# Ubiquitin-associated proteins co-purifying with an N-terminal huntingtin fragment in rat St14A striatal cells

Rat St14A striatal precursor cells were transiently transfected with HA-tagged human huntingtin residues 1–502 carrying a normal 17-glutamine tract, or with empty vector, together with FLAG-tagged ubiquitin. Cells were lightly cross-linked with formaldehyde, and lysates were purified sequentially on anti-FLAG and anti-HA beads (in either order), so that only material carrying both ubiquitin and the huntingtin fragment is retained. Huntingtin is the protein whose polyglutamine expansion causes Huntington's disease, and its N-terminal region has been linked to autophagy and to binding ubiquitin.

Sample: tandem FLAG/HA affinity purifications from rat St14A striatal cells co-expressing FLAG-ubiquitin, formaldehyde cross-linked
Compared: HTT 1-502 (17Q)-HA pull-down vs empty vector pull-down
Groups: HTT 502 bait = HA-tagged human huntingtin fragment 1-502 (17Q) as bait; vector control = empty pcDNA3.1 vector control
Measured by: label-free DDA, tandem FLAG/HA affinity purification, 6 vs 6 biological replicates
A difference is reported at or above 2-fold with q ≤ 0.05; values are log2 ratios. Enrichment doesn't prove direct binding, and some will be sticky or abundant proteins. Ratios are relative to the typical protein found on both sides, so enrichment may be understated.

Of 86 proteins compared, 3 were enriched.

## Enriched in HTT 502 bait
Tuba1b Tubulin alpha-1B chain; +1.4, 3/3 agree
Tuba1a/Tuba3a Tubulin alpha-1A chain; +1.3, 3/3 agree

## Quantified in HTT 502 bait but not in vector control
Htt Huntingtin; 6/6 replicates

The huntingtin row is the transfected human bait fragment, matched here through peptides shared with rat huntingtin. Alongside it, ubiquitin and two alpha-tubulin chains are enriched, in keeping with huntingtin's known association with microtubules and with ubiquitinated proteins. Part of the ubiquitin signal comes from the co-expressed FLAG-ubiquitin used for the purification. The six replicates per group are repeats from three independent purifications, not six independent experiments.